**Tektin-4 (Tekt4) in Rattus norvegicus [Q6AXV2]**

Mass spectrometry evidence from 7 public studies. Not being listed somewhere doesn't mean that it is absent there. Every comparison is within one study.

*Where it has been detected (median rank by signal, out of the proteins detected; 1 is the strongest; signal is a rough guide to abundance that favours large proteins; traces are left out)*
- spermatids  #1000 of 4200 (1 study)
- cardiomyocytes  #880 of 1500 (1 study)
- spermatocytes  #1500 of 4300 (1 study)
- testis  #1600 of 3000 (4 studies, 1200 to 2000)

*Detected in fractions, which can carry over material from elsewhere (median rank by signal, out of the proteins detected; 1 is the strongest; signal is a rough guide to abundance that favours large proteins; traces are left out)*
- spermatids, manchette  #200 of 1700 (1 study)

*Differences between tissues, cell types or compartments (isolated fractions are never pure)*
- Rattus norvegicus | testis vs liver, both fresh frozen | quantified only in testis frozen (n=4)
- Rattus norvegicus | testis vs kidney | quantified only in testis (n=4)